# Trypanosoma brucei hypothetical protein, conserved (Tb927.3.5470) [Tb927.3.5470:mRNA-p1]

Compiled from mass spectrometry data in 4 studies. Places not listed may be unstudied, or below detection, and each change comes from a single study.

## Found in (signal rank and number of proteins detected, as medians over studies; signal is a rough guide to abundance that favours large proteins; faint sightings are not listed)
  bloodstream form [#2400 of 3900 (1 study)]
  cultured cells [#2500 of 3900 (2 studies, 2200 to 2800)]

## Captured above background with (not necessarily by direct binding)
  streptavidin pull-downs from soluble fraction of Trypanosoma brucei procyclic cells; Y14-TurboID pull-down vs parental control: quantified only in Y14 (n=2)